# Rattus norvegicus Protein ABHD18 (Abhd18)

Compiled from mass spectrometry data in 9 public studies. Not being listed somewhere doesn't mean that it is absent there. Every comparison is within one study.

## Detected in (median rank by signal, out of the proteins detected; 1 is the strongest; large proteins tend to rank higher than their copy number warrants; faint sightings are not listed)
- heart left ventricle	no. 1800 of 3600 (2 studies, 1700 to 2000)
- heart	no. 2600 of 5500 (4 studies, 1900 to 3000)
- right ventricle	no. 3000 of 5300 (1 study)
- left ventricle	no. 3300 of 5400 (1 study)
- cardiomyocytes	no. 3600 of 5500 (1 study)
- right atrium	no. 3700 of 5700 (1 study)
- left atrium	no. 3800 of 5600 (1 study)

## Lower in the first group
- neonatal rat ventricular myocytes in culture; Tbx18 transduction vs GFP transduction: 1.8-fold (n=5)